## Staphylococcus aureus ftsA, Cell division protein FtsA

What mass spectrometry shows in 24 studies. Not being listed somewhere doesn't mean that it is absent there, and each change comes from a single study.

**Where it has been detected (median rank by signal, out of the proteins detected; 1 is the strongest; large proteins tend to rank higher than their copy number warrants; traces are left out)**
  cultured cells — no. 170 of 1300 (22 studies, middle half 140 to 230)

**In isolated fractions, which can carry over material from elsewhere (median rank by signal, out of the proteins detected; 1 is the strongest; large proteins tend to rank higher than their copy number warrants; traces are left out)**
  cultured cells, insoluble fraction — no. 72 of 600 (1 study)
  cultured cells, culture medium — no. 220 of 1100 (2 studies, 160 to 270)

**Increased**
  Staphylococcus aureus JE2 (MRSA) cultures grown on agar | growth on bovine serum vs growth on BHI | 2-fold (n=5)
  Staphylococcus aureus JE2 (MRSA) cultures grown on agar | growth in milk vs growth on BHI | 1.9-fold (n=5)

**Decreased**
  S. aureus Newman cultured in TSB | crizotinib (0.5x MIC, 2 h) vs untreated | 1.6-fold (n=3)
  secreted proteins from Staphylococcus aureus USA300 LAC cultures grown in TSB | 6 h vs 3 h of growth | 3-fold (n=4)
  secreted proteins from Staphylococcus aureus USA300 LAC cultures grown in TSB | 16 h vs 3 h of growth | 3.1-fold (n=4)

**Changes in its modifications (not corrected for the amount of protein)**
  S140 phosphorylation (O07325): Staphylococcus aureus cultures exposed to acidic DMEM | stp deletion vs wild type | 2.5-fold lower (n=4)
  S140 phosphorylation (O07325): Staphylococcus aureus NCTC 8325 cells | acidic pH 5.5 vs pH 7.4, wild type | 1.8-fold lower (n=4)
  S341 phosphorylation (O07325): Staphylococcus aureus NCTC 8325 cells | acidic pH 5.5 vs pH 7.4, wild type | 1.7-fold lower (n=4)